## XELAEV_18035949mg (60S ribosomal protein L28) in Xenopus laevis

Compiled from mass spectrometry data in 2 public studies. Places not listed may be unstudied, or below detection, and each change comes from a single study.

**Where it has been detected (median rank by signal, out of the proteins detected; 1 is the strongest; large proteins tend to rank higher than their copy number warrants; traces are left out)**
oocytes — no. 530 of 5100 (1 study)
D11 blastomere — no. 160 of 430 (1 study)

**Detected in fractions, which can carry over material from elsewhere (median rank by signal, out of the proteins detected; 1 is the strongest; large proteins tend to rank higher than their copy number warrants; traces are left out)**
D11 blastomere, aspirated subcellular portion — no. 180 of 1200 (1 study)